MLCL 18:2_18:2_18:2

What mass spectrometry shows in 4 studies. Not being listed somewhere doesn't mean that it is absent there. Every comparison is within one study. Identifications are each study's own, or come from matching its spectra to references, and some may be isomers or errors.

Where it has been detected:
* whole body (Haemonchus contortus) | 1 study
* brown adipose tissue (Mus musculus) | 1 study
* small intestine (Mus musculus) | 1 study
* liver (Mus musculus) | 1 study
* liver tumor (Mus musculus) | 1 study

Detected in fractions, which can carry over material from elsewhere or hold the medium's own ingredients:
* frontal cortex, extracellular vesicles (Homo sapiens) | 1 study

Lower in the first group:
* Fads2 knockout vs wild type, in brown adipose tissue of 8-10 week old male C57BL/6J mice: 5x (n=3)